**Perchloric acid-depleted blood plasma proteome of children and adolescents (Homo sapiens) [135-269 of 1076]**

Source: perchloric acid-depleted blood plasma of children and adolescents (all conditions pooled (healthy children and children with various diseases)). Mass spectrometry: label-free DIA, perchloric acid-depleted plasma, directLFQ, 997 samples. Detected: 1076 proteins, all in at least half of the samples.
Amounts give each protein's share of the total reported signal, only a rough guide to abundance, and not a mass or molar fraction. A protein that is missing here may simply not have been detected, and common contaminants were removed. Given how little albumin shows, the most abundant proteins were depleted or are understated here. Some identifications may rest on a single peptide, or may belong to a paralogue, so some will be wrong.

rank	gene_name	amount (ppm)
135	IGHG4	240
136	CFI	230
137	ABI3BP	230
138	SERPINA10	230
139	COL11A1	230
140	OSCAR	230
141	AHNAK	230
142	CBLN1	230
143	NECTIN1	220
144	TCN1	220
145	CFH	220
146	NPC2	220
147	CFB	210
148	CD109	210
149	TXN	210
150	LPA	210
151	GGH	210
152	AGT	200
153	IGKV3-20	200
154	ATF6	200
155	A1BG	200
156	APOF	190
157	PTPRM	190
158	DPEP2	190
159	SERPIND1	190
160	IGHV3-74	190
161	PIGW	190
162	CST6	180
163	F5	180
164	VCAM1	170
165	IGLV3-27	170
166	LGALS3BP	170
167	PECAM1	170
168	CACNA2D1	170
169	CHAD	160
170	SIRPA	160
171	ITIH2	160
172	GC	160
173	ESAM	160
174	NEGR1	160
175	APOE	160
176	FABP1	160
177	CDH5	150
178	IGHA2	150
179	VASN	150
180	IGHV5-51	140
181	IGLV1-51	140
182	PIAS4	140
183	LEPR	140
184	SPINK5	140
185	COL11A2	140
186	F2	140
187	CDH13	140
188	CSF1	140
189	CFHR2	130
190	S100A9	130
191	PDGFRB	130
192	TGFBI	130
193	JCHAIN	130
194	PLTP	130
195	PIK3IP1	130
196	KDR	130
197	VCAN	130
198	APOC4	130
199	NTRK3	120
200	PRR4	120
201	PDCD1LG2	120
202	KLKB1	120
203	DDX55	120
204	OSMR	120
205	GM2A	120
206	L1CAM	120
207	PDE4DIP	120
208	IGKV3D-11	110
209	EGFR	110
210	GOLM2	110
211	CPN2	110
212	CHGA	110
213	SH3BGRL	110
214	CFHR3	110
215	LAMA2	100
216	FETUB	100
217	PCOLCE	100
218	C4BPA	100
219	TNFRSF21	100
220	MANSC1	99
221	C1R	99
222	IGLV3-9	98
223	MBL2	98
224	ECM1	97
225	CHGB	97
226	NTM	96
227	TTN	96
228	CLEC3B	92
229	KIAA0319L	92
230	MARCKS	89
231	DDX46	89
232	IGHV3-9	84
233	APOM	83
234	ACO1	82
235	CD48	82
236	UMOD	82
237	IGHV3-23	80
238	MEPE	79
239	SELP	77
240	FLT4	77
241	HBD	77
242	TMSB10	76
243	ITIH1	75
244	AHDC1	74
245	LILRA3	74
246	BOC	74
247	NTRK2	73
248	IGKV1D-33/IGKV1-33	72
249	C2	71
250	GPLD1	71
251	CDHR5	70
252	IGHV3-15	70
253	IGLV3-10	69
254	C5	68
255	CCDC80	68
256	BPIFB1	67
257	IGHV1-69	67
258	AXL	67
259	SH3BGRL3	66
260	RNASE2	65
261	COL1A2	65
262	ENG	65
263	ADAMDEC1	64
264	PRH1	64
265	CCL16	64
266	ITGA1	63
267	CD59	63
268	VNN1	63
269	APCS	62